Title: Human blood CD14+ monocytes in early non-renal atherosclerosis compared with healthy volunteers

Monocytes were isolated by positive magnetic selection for CD14 from the peripheral blood of patients with cardiovascular disease and early-stage atherosclerosis but no chronic kidney disease, and from healthy volunteers. Circulating monocytes enter the arterial wall during atherosclerosis, become macrophages, take up oxidized LDL and turn into foam cells, releasing inflammatory mediators and reactive oxygen species.

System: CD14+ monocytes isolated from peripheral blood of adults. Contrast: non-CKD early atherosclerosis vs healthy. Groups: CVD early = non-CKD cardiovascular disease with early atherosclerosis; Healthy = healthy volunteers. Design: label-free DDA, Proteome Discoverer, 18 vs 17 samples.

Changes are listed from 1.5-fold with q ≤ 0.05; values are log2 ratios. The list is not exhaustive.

Of 2224 proteins compared, 1 was higher and 2 lower in “CVD early” than in “Healthy”.

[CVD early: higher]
Symbol,Protein id,Name,Log2 ratio,Consistent replicates
UBA2,Q9UBT2,SUMO-activating enzyme subunit 2,+0.8,18/18

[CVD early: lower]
Gene,Accession,Name,Log2 ratio,Consistent replicates
MGLL,Q99685,Monoglyceride lipase,-1.6,18/18
GSR,P00390,"Glutathione reductase, mitochondrial",-0.8,18/18

Few proteins pass the test for a difference between the two groups. The lower ones are monoglyceride lipase, which hydrolyses monoacylglycerols such as the endocannabinoid 2-arachidonoylglycerol, and glutathione reductase, which regenerates reduced glutathione and so ties into the antioxidant balance that is the focus of this work. The patients may differ from the volunteers in more than disease, for example in age and medication, which could contribute.